# RAB22A, RAB22A, member RAS onco family, Bos taurus [F1MHP4]

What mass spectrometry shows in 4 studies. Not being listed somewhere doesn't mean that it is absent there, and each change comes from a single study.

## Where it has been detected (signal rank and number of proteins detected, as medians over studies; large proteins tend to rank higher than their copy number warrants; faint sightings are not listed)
  submandibular gland: rank 1400 of 3100 (1 study)
  myoblasts: rank 1800 of 4800 (1 study)
  kidney: rank 3400 of 5200 (1 study)

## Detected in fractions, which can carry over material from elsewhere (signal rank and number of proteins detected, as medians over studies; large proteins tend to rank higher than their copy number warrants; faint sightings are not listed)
  rod outer segments, membranes: rank 510 of 2900 (1 study)

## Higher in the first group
  conventional differentiation medium vs undifferentiated myoblasts in myoblast medium — primary bovine myoblast lines derived from skeletal muscle and expanded in culture — 1.8x (n=2)